## Equus caballus APOA2 Apolipoprotein A-II

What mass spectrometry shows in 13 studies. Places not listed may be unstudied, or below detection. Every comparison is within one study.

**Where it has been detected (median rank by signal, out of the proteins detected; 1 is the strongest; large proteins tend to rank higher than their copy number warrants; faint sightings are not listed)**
  blood plasma — #14 of 110 (2 studies, 10 to 19)
  endometrium — #140 of 2000 (1 study)
  peritoneal fluid — #35 of 100 (1 study)
  synovial fluid — #78 of 420 (2 studies, 70 to 85)
  right ventricle — #310 of 4600 (1 study)
  left atrium — #330 of 3100 (3 studies, 280 to 740)
  blood serum — #67 of 110 (1 study)
  uterine fluid — #130 of 360 (1 study)
  right atrium — #580 of 3900 (2 studies, 280 to 880)
  deep digital flexor tendon — #710 of 3900 (1 study)
  articular cartilage — #940 of 3000 (1 study)
  left ventricle — #1100 of 3600 (2 studies, 380 to 1800)
  superficial digital flexor tendon — #1800 of 4600 (1 study)
  common digital extensor tendon — #1700 of 3800 (1 study)

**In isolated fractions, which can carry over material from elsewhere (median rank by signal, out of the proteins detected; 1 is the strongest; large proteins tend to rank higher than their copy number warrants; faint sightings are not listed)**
  blood plasma, depleted of abundant proteins — #41 of 930 (1 study)
  synovial fluid, depleted of abundant proteins — #30 of 280 (1 study)

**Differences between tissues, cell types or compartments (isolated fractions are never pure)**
  Equus caballus | deep digital flexor tendon vs common digital extensor tendon | 2.7x higher (n=19)